CDC42 – Cell division control protein 42 homolog, Salmo salar

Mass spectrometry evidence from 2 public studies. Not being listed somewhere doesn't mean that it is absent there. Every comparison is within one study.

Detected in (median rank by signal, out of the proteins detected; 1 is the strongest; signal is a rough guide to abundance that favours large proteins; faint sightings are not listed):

- skin mucus  rank 190 of 860 (1 study)
- medulla oblongata  rank 1400 of 9100 (1 study)
- telencephalon  rank 1500 of 9700 (1 study)
- cerebellum  rank 1600 of 9300 (1 study)
- optic tectum  rank 1700 of 9400 (1 study)
- pituitary gland  rank 2500 of 9400 (1 study)